# Ift56 – Intraflagellar transport protein 56 in Rattus norvegicus

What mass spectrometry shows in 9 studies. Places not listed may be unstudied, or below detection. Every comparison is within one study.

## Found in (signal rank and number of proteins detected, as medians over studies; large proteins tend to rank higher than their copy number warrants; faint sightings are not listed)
spermatids [rank 980 of 4200 (1 study)]
spermatocytes [rank 1100 of 4300 (1 study)]
testis [rank 1600 of 2900 (3 studies, 1600 to 2000)]
neurointermediate lobe of pituitary [rank 2800 of 7400 (2 studies, 2000 to 3700)]
heart primordium [rank 3200 of 7200 (1 study)]
Sertoli cells [rank 2700 of 4400 (1 study)]
primitive heart tube [rank 4500 of 7100 (1 study)]
INS-1E cells [rank 5700 of 10000 (1 study)]

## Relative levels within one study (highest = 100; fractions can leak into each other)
testis 100, kidney 18, lung 18

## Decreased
lungs of neonatal rats; bronchopulmonary dysplasia model with vehicle vs sham: quantified only in Sham (n=6)

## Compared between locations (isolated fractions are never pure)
Rattus norvegicus INS-1E cells; cytoplasm vs total lysate: 1.7x higher (n=3)
Rattus norvegicus; testis vs kidney: 5.6x higher (n=4)